# Mus musculus Synj2bp (Synaptojanin-2-binding protein)

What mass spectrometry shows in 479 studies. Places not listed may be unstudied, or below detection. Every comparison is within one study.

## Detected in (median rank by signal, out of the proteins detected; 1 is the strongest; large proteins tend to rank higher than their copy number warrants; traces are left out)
- colon epithelium (Mus musculus with Citrobacter rodentium) — #610 of 6300 (1 study)
- adipose tissue — #800 of 6500 (1 study)
- pancreatic cancer organoids — #720 of 5100 (1 study)
- hepatocytes — #660 of 3900 (5 studies, 340 to 2000)
- liver-recruited macrophages — #740 of 4600 (1 study)
- hepatoma cells — #1300 of 8600 (1 study)
- hematopoietic progenitor cells — #1100 of 6600 (1 study)
- soleus muscle — #950 of 4500 (6 studies, 450 to 3000)
- skeletal muscle fibers — #660 of 1800 (1 study)
- rectus femoris muscle — #840 of 2700 (1 study)
- small intestine epithelium — #1100 of 4200 (2 studies, 420 to 1700)
- pancreatic cancer cells — #1400 of 7100 (1 study)
- hypothalamus — #1300 of 6000 (7 studies, 970 to 1800)
- splenic red pulp macrophages — #1400 of 6400 (1 study)
- Neuro-2a cells — #1500 of 7200 (2 studies, 1400 to 1700)
- oocytes and preimplantation embryos — #1000 of 2600 (1 study)
- intestine — #1600 of 6000 (4 studies, 720 to 2000)
- colon epithelial cells — #1500 of 5800 (4 studies, 900 to 1700)
- small intestine — #1700 of 6900 (1 study)
- brown adipose tissue — #1600 of 6000 (4 studies, 1000 to 2400)
- heart infarct border zone — #1100 of 2900 (1 study)
- thoracic aorta — #1900 of 7900 (1 study)
- marginal zone B cells — #1500 of 4900 (1 study)
- splenic marginal zone B cells — #1500 of 4900 (1 study)
- intestinal epithelial cells — #1800 of 7300 (1 study)
- mast cells — #1700 of 6600 (1 study)
- bone marrow-derived dendritic cells (Mus musculus with Murine coronavirus) — #1100 of 2600 (1 study)
- MIN6 cells — #1200 of 3000 (1 study)
- bone marrow-derived dendritic cells — #1100 of 2600 (1 study)
- small cell lung cancer cells — #1700 of 5700 (1 study)
- liver — #1600 of 4800 (74 studies, middle half 1300 to 2000)
- C2C12 myotubes — #1400 of 3800 (3 studies, 360 to 2500)
- cortex — #1500 of 4200 (3 studies, 960 to 2200)
- cerebellum — #1800 of 6000 (5 studies, 1600 to 3400)
- proximal colon — #1800 of 5900 (1 study)
- distal colon — #1900 of 6000 (1 study)
- cecal submucosal edema — #1100 of 2100 (1 study)
- muscle-tendon junction — #1400 of 3400 (1 study)
- kidney glomerulus — #2300 of 8800 (1 study)
- aortic root — #1200 of 2400 (1 study)
- large intestine — #2100 of 7300 (1 study)
- natural killer cells — #1700 of 4600 (2 studies, 1300 to 2000)
- gastrocnemius muscle — #1400 of 3400 (5 studies, 1100 to 1800)
- CD8+ T cells — #2000 of 6600 (9 studies, middle half 1800 to 2600)
- peritoneal macrophages — #2100 of 6800 (1 study)
- pancreatic islets — #2100 of 7200 (4 studies, 1100 to 3100)
- spinal cord — #1500 of 3500 (3 studies, 1400 to 2000)
- hippocampal CA pyramidal cell layer — #1600 of 3800 (1 study)
- gastric epithelial cells — #1700 of 4400 (1 study)
- full-grown oocytes — #1200 of 2200 (1 study)
- heart — #1700 of 4200 (21 studies, middle half 1500 to 1900)
- quadriceps muscle — #1700 of 4000 (3 studies, 990 to 2100)
- ileum — #2100 of 6100 (1 study)
- frontal cortex — #1400 of 2800 (2 studies, 810 to 2000)
- Hoxb8 progenitor cells — #1900 of 4800 (1 study)
- subcutaneous white adipose tissue — #2300 of 7100 (2 studies, 2000 to 2500)
- IMG microglial cells — #2400 of 7700 (2 studies, 2300 to 2500)
- thalamus — #2600 of 8800 (1 study)
- femur — #2200 of 6200 (1 study)
- skeletal muscle — #1600 of 3500 (10 studies, middle half 1300 to 1800)
- brain — #2100 of 5800 (27 studies, middle half 1800 to 2400)
- thymus — #2500 of 7800 (3 studies, 1900 to 3400)
- triceps brachii muscle — #1300 of 2000 (1 study)
- striatum — #2100 of 5700 (5 studies, 1400 to 2800)
- glomerulus — #2200 of 6300 (3 studies, 2000 to 2400)
- Hoxb8-derived neutrophils — #1800 of 3900 (1 study)
- Paneth cells (Mus musculus with Salmonella enterica) — #1900 of 4600 (1 study)
- colon — #2000 of 4800 (7 studies, 1700 to 2900)
- BV-2 cells — #2200 of 6200 (3 studies, 2200 to 3400)
- cerebral cortex — #2300 of 6500 (10 studies, middle half 1700 to 3100)
- Ba/F3 cells — #2000 of 4900 (3 studies, 1800 to 2500)
- intestinal organoids — #1900 of 4600 (3 studies, 1500 to 2600)
- Paneth cells — #1900 of 4600 (1 study)
- round spermatids — #2300 of 6100 (2 studies)
- γδT17 cells — #2300 of 6100 (1 study)
- embryonic fibroblasts — #2400 of 6600 (14 studies, middle half 2100 to 3900)
- aorta — #2000 of 4400 (3 studies, 1400 to 2500)
- stomach — #2600 of 7700 (3 studies, 2300 to 3100)
- microglia — #2300 of 6100 (8 studies, middle half 2200 to 2500)
- B16-F10 cells — #2600 of 7400 (1 study)
- Hepa 1-6 cells — #2300 of 6100 (2 studies, 1400 to 3300)
- lung — #2300 of 6000 (14 studies, middle half 2000 to 3200)
- RAW264.7 cells — #2200 of 5300 (3 studies, 800 to 3200)
- pancreas — #2500 of 7000 (3 studies, 1600 to 2900)
- gonadal white adipocytes — #2600 of 7600 (1 study)
- lung adenocarcinoma cells — #2300 of 5500 (1 study)
- oocytes — #1800 of 3700 (3 studies, 1100 to 2100)
- kidney — #2300 of 5700 (19 studies, middle half 2000 to 2600)
- cultured microglia — #2600 of 7000 (1 study)
- Y1 cells — #1800 of 3400 (1 study)
- gonadal adipose tissue — #2500 of 6400 (1 study)
- cardiac endothelial cells — #1400 of 2100 (1 study)
- sublingual gland — #1900 of 3900 (1 study)
- jejunum — #2300 of 5400 (3 studies, 1100 to 3100)
- dorsal root ganglion — #2800 of 7900 (3 studies, 2700 to 3000)
- cardiac outflow tract — #2500 of 6200 (1 study)
- heart left ventricle — #1800 of 3200 (2 studies, 1200 to 2400)
- C2C12 cells — #2700 of 7200 (1 study)
- left ventricle — #2300 of 5000 (2 studies, 1400 to 3100)
- dentate gyrus granule cell layer — #2000 of 3700 (1 study)
- gastruloids — #2100 of 4400 (1 study)
- pancreatic epithelial cells — #2300 of 5400 (1 study)
- hippocampus — #2300 of 4900 (23 studies, middle half 1400 to 2500)
- corpus callosum — #2300 of 5100 (2 studies, 2200 to 2400)
- submandibular gland — #2000 of 3900 (1 study)
- astrocytes — #2700 of 6800 (2 studies, 2300 to 3100)
- colon (Mus musculus with Citrobacter rodentium) — #2200 of 4700 (1 study)
- muscle — #1900 of 3500 (1 study)
- T cells — #2800 of 7400 (1 study)
- glomeruli — #3200 of 9700 (1 study)
- pelvis — #2600 of 6100 (1 study)
- Th2 cells — #2800 of 7200 (1 study)
- testis — #2700 of 6600 (6 studies, 1900 to 6100)
- hippocampal neurons — #2800 of 7300 (2 studies, 2600 to 3100)
- visceral adipose tissue — #3100 of 8700 (1 study)
- brain endothelial cells — #2300 of 4900 (4 studies, 2100 to 2900)
- leukemia stem cells — #2600 of 6100 (2 studies, 1700 to 3500)
- tibialis anterior muscle — #1800 of 3000 (1 study)
- peritoneal mast cells — #2300 of 4700 (1 study)
- MutuDC cells — #2700 of 6400 (1 study)
- diaphragm — #2600 of 6100 (1 study)
- ventral tegmental area — #1900 of 3200 (1 study)
- forearm bone — #2700 of 6400 (1 study)
- spinal cord stem cell cultures — #3000 of 7700 (1 study)
- activated CD4+ T cells — #2300 of 4600 (2 studies, 2100 to 2600)
- mixed forebrain culture — #2000 of 3300 (1 study)
- GT1-7 cells — #2100 of 3700 (1 study)
- sperm — #2200 of 4200 (3 studies, 1600 to 2300)
- alveolar type 2 cells — #2100 of 3700 (1 study)
- NCU10K cells — #2100 of 3600 (1 study)
- peritoneal exudate cells — #2400 of 4700 (1 study)
- epididymal white adipose tissue — #2600 of 5500 (4 studies, 1800 to 3300)
- circle of Willis — #2200 of 4000 (1 study)
- alveolar macrophages — #2200 of 4000 (1 study)
- lung fibroblasts — #3000 of 7100 (1 study)
- bEnd.3 cells — #2600 of 5300 (2 studies)
- activated splenocytes — #2600 of 5000 (1 study)
- bone marrow neutrophils — #2200 of 3700 (2 studies, 2200 to 2300)
- spleen — #3100 of 7000 (10 studies, middle half 2500 to 3400)
- CD4+ T cells — #3100 of 7100 (7 studies, 2300 to 3700)
- osteoclasts — #2200 of 3500 (1 study)
- kidney tubules — #2900 of 6100 (2 studies, 2700 to 3000)
- pericytes — #2700 of 5000 (1 study)
- subcutaneous adipose tissue — #3500 of 8700 (1 study)
- naive CD4+ T cells — #2300 of 3800 (2 studies, 2100 to 2500)
- prefrontal cortex — #2700 of 5100 (3 studies, 1600 to 2800)
- late 2-cell embryo — #2800 of 5200 (2 studies, 2600 to 3000)
- lymph node T cells — #3200 of 7000 (1 study)
- pre-B cells — #2200 of 3100 (1 study)
- spermatocytes — #3300 of 7000 (1 study)
- J774A.1 cells — #3000 of 5900 (1 study)
- MII oocytes — #2800 of 5200 (2 studies, 2700 to 3000)
- bone marrow — #3100 of 6200 (3 studies, 1800 to 3300)
- retina — #2700 of 4800 (5 studies, 2100 to 3000)
- spinal cord macrophages — #3600 of 8400 (1 study)
- tendon — #2400 of 3600 (1 study)
- bone marrow-derived macrophages — #3200 of 6200 (7 studies, 2200 to 4200)
- dentate gyrus — #2800 of 4700 (1 study)
- immortalized bone marrow-derived macrophages — #3100 of 5700 (2 studies, 2700 to 3400)
- lung tumor — #2700 of 4400 (1 study)
- CLU177 cells — #2600 of 4100 (1 study)
- calvarial osteoblasts — #2900 of 4800 (1 study)
- primary myoblasts — #2700 of 4100 (1 study)
- cortical cultures (Mus musculus with Human alphaherpesvirus 1) — #2700 of 4100 (1 study)
- induced regulatory T cells — #2600 of 3800 (1 study)
- late 1-cell embryo — #3000 of 5200 (2 studies, 2900 to 3200)
- cultured hippocampal neurons — #2800 of 4400 (1 study)
- cytotoxic T cells — #3400 of 6600 (5 studies, 3200 to 4200)
- bone marrow monocytes — #2700 of 4100 (1 study)
- B cells — #2900 of 4700 (2 studies, 2200 to 3700)
- spleen B cells — #3300 of 5900 (2 studies, 3200 to 3400)
- Pfa1 cells — #2700 of 4100 (1 study)
- posterior presomitic mesoderm — #3700 of 7400 (1 study)
- embryonic stem cells — #3400 of 5900 (10 studies, middle half 3000 to 3600)
- nucleus accumbens — #3200 of 5400 (1 study)
- hippocampal graft (Homo sapiens with Mus musculus) — #3800 of 7600 (1 study)
- blastocyst — #2900 of 4300 (2 studies, 2700 to 3100)
- NIH-3T3 cells — #3300 of 5500 (2 studies, 2800 to 3800)
- muscle stem cells — #3400 of 5900 (2 studies, 2800 to 3900)
- anterior presomitic mesoderm — #3800 of 7500 (1 study)
- sciatic nerve — #3600 of 6400 (5 studies, 1700 to 3800)
- activated B cells — #3900 of 7800 (2 studies, 2700 to 5200)
- cortical cultures — #2900 of 4200 (1 study)
- embryonic cerebral cortex — #3300 of 5300 (1 study)
- forebrain — #3900 of 7600 (1 study)
- cancer-associated fibroblasts — #3300 of 5500 (1 study)
- ovary — #3700 of 6900 (2 studies, 3600 to 3800)
- preosteoclasts — #3400 of 5600 (1 study)
- podocytes — #3900 of 7400 (1 study)
- somites — #4000 of 7500 (1 study)
- Hoxb8-derived macrophages — #3300 of 5100 (2 studies, 2600 to 4000)
- BMA3.1A7 cells — #3400 of 5500 (1 study)
- neural retina — #3700 of 6200 (2 studies, 3600 to 3700)
- head — #3600 of 5800 (1 study)
- immortalized macrophages — #3300 of 4900 (1 study)
- mIMCD3 cells — #3500 of 5500 (1 study)
- embryo — #3600 of 5700 (1 study)
- AML12 cells — #3700 of 5800 (2 studies, 2700 to 4700)
- blood progenitor cells — #4400 of 8300 (1 study)
- E0771 cells — #3800 of 6000 (1 study)
- AML cells — #3600 of 5600 (1 study)
- cortical neurons — #3900 of 6500 (4 studies, 3400 to 4600)
- embryo head — #4400 of 7400 (1 study)
- spermatogonia — #4000 of 5900 (2 studies, 3200 to 4700)
- LM3 cells — #4000 of 5800 (1 study)
- pluripotent stem cells — #4500 of 7000 (1 study)

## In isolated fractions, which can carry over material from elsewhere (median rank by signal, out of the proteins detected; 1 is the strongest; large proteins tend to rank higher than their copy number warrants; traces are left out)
- hippocampus, autophagic vesicles — #390 of 1800 (1 study)
- striatum, synaptic membranes — #520 of 2700 (2 studies, 420 to 620)
- heart, mitochondria — #480 of 2200 (2 studies, 370 to 590)
- prefrontal cortex, synaptic membranes — #610 of 3100 (1 study)
- brain, mitochondria — #710 of 3100 (1 study)
- brain microvessels, microvascular fragments — #1400 of 9100 (1 study)
- liver, membranes — #720 of 2400 (1 study)
- heart, membranes — #780 of 2700 (1 study)
- liver, nuclear extract — #1200 of 6500 (1 study)
- skeletal muscle, soluble fraction — #850 of 3100 (1 study)
- hippocampus, synaptic membranes — #840 of 2900 (1 study)
- brain and spinal cord, myelin — #1100 of 4400 (1 study)
- bone marrow, membranes — #1600 of 8500 (1 study)
- hippocampus, synaptosomes — #1300 of 5000 (3 studies, 470 to 2100)
- striatum, synaptosomes — #1700 of 7800 (1 study)
- C2C12 cells, nucleus — #1500 of 5800 (1 study)
- small intestinal epithelial cells, membranes — #1500 of 6400 (1 study)
- kidney, nuclear extract — #1900 of 7200 (1 study)
- mesothelial cells, membranes — #1800 of 6000 (1 study)
- cerebral cortex, synaptosomes — #2200 of 8100 (1 study)
- lung, nuclear extract — #2100 of 7400 (1 study)

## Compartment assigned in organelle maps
- mitochondrion — cortical neurons, E14TG2a cells

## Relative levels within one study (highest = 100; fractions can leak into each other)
- kidney 100, lung 77, thymus 69, spleen 33
- 4-cell embryo 100, MII oocytes 95, late 2-cell embryo 94, late 1-cell embryo 85, down to blastocyst 40
- brain 100, liver 95, lung 70, heart 69, down to small intestine 30
- dorsal spinal cord 100, dorsal root ganglion 51, sciatic nerve 28, paw skin 11
- fractions of 4T1 cells: blebbisomes 100, 2800 g pellet 70, small extracellular vesicles 60, motile vesicles 44, down to large extracellular vesicles 15

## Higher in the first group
- anti-CD40 (40 h) vs naive [B cells purified from lymph nodes of adult C57BL/6 mice]: 2x (n=3)
- anti-IgM + anti-CD40 + IL-4 (40 h) vs naive [B cells purified from lymph nodes of adult C57BL/6 mice]: 1.6x (n=3)
- mTOR inhibitor (5 days) vs normal E4.5 [single pre-implantation mouse embryos]: 1.7x (n=4)
- 4 weeks vs 1 week of age [brain of C57BL/6J mice]: 2.5x (n=9)
- CD3/CD28 activation for 24 h vs non-stimulated, empty vector [primary CD4+ T cells from mice transduced with an empty vector]: 1.6x (n=4)
- CD3/CD28 activation for 48 h vs non-stimulated, empty vector [primary CD4+ T cells from mice transduced with an empty vector]: 1.6x (n=4)
- Ant2 knockout vs wild type [CD8 T cells from spleen of mice]: quantified only in Ant2 knockout (n=5)
- CYLD-deficient vs wild-type, day 3 of reprogramming [mouse embryonic fibroblasts and early iPSC colonies during reprogramming with Yamanaka factors]: 1.8x (n=3)
- CYLD-deficient vs wild-type, day 4 of reprogramming [mouse embryonic fibroblasts and early iPSC colonies during reprogramming with Yamanaka factors]: 1.7x (n=3)
- differentiated enterocyte-like state (Wnt inhibition with IWP-2) vs crypt-like state (Wnt stimulation with CHIR99021) [mini-gut organoids grown from mouse Lgr5+ intestinal stem cells in Matrigel]: 2.2x (n=3)
- differentiated (Wnt inhibition, IWP-2) vs crypt-like (Wnt stimulation, CHIR99021) [mini-gut organoids grown in Matrigel from mouse Lgr5+ intestinal stem cells]: 2.2x (n=3)
- 4 weeks vs 1 week of age [kidney of C57BL/6J mice]: 1.6x (n=10)
- 4 weeks vs 1 week of age [liver of C57BL/6J mice]: 1.8x (n=10)
- lanifibranor (30 mg/kg, 21 days) vs vehicle [liver of female Lal-/- (lysosomal acid lipase-deficient) mice]: 1.5x (n=4)
- p62 T352A knock-in vs p62 wild type, both with hepatocyte Atg7 knockout [cytoplasmic fraction of livers from 3-month-old C57BL/6 mice]: 2.4x
- IgE and IL-4 vs untreated [cultured primary mouse mast cells]: 1.6x (n=4)
- zygotene vs leptotene spermatocytes [sorted male germ cells from mouse testis]: 2.2x (n=3)
- cold (5 °C) vs thermoneutral (30 °C), 3 weeks [subcutaneous white adipose tissue of male C57BL/6J mice]: 1.7x (n=5)
- smooth muscle-specific LRP1 knockout vs wild type [superior mesenteric artery of 14-week-old mice]: 1.5x (n=4)

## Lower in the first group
- blastocyst vs full-grown oocyte [blastocysts from C57BL/6J female x PWK/PhJ male mice, cultured in vitro from 8-cell embryos vs full-grown oocytes of C57BL/6J female mice]: 2.3x (n=2)
- Usp30 knockout vs wild type, both restimulated with anti-CD3 for 4.5 h [in vitro activated cytotoxic T lymphocytes from mouse, maintained in IL-2]: 3.1x (n=4)
- Usp30 knockout vs wild type, both restimulated with anti-CD3 for 4.5 h plus cycloheximide [in vitro activated cytotoxic T lymphocytes from mouse, maintained in IL-2]: 2.6x (n=4)
- Ssbp1 knockout vs control [ultrapure mitochondria isolated from hearts of 17-week-old mice]: 1.4x (n=5)
- heterozygous Chchd10 mutant knock-in vs wild type [heart tissue of mice]: 1.3x (n=4)
- unilateral ureteral obstruction vs sham operation [kidney of adult mice]: 2.3x (n=5)
- hepatocyte-specific HyD-LIR-Venus expression (Alb-Cre) vs HyD-LIR flox/flox control without Cre [livers of 5-week-old HyD-LIR flox/flox mice]: 2x
- hepatocyte-specific Atg7 knockout vs control [cytoplasmic fraction of livers from 3-month-old C57BL/6 mice]: 2.2x
- APP NL-G-F knock-in vs wild type, 6 months old [CD11b-positive microglia isolated from cerebrum of mice]: 1.5x (n=3)
- postnatal day 15 vs day 10 [oocytes isolated from mouse ovaries]: 1.9x (n=6)
- Pkp2 conditional knockout vs control [right ventricle of mice]: 1.4x (n=5)

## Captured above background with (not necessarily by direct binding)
- PSD95 turboID vs cytosolic turboID [streptavidin pull-downs of biotinylated proteins from mouse cortical neurons]: 2.3x (n=2)
- APEX2 labeling vs APEX2-negative control [streptavidin pull-downs from medial forebrain bundle of adult mice with APEX2 expressed in dopaminergic neurons]: quantified only in MFB APEX2 (n=4)
- APEX2 labeling vs APEX2-negative control [streptavidin pull-downs from striatum of adult mice with APEX2 expressed in dopaminergic neurons]: quantified only in Str APEX2 (n=4)
- FLAG knock-in pull-down vs control pull-down [anti-FLAG pull-downs from testis of adult mice]: quantified only in FLAG knock-in (n=2)
- APEX2 labeling vs APEX2-negative control [streptavidin pull-downs from ventral midbrain of adult mice with APEX2 expressed in dopaminergic neurons]: quantified only in VM APEX2 (n=4)

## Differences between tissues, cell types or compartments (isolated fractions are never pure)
- MoVes vs large EVs [extracellular vesicles from mouse 4T1 breast cancer cells]: 2.6x higher (n=3)
- brain capillary fraction vs whole brain lysate [Mus musculus]: 2.3x higher (n=4)
- dorsal spinal cord vs dorsal root ganglia [Mus musculus]: 2x higher (n=6)
- BFP-positive vs reporter-negative cells [FACS-sorted cells from mouse embryonic stem cell-derived gastruloids]: 1.6x lower (n=3)
- kidney vs liver [Mus musculus mitochondria]: 2.3x lower (n=5)
- kidney vs brain [Mus musculus]: 1.4x lower (n=2)
- kidney vs liver, ZT4 [Mus musculus nuclear extract]: 1.8x lower (n=3)
- kidney vs liver, ZT7 [Mus musculus nuclear extract]: 1.6x lower (n=3)
- kidney vs liver, ZT10 [Mus musculus nuclear extract]: 1.9x lower (n=3)
- liver vs heart [Mus musculus mitochondria]: 4.7x higher (n=5)
- nucleus vs cytosol [mouse neural stem cells]: 1.8x higher (n=4)
- pDC vs cDC1 [Mus musculus]: 2.9x lower (n=4)
- tendon vs central muscle [soleus muscle of mice, dissected into parts]: 3.2x lower (n=4)
- tendon vs muscle-tendon junction [soleus muscle of mice, dissected into parts]: 2.5x lower (n=4)
- thymus vs spleen [Mus musculus]: 1.8x higher (n=3)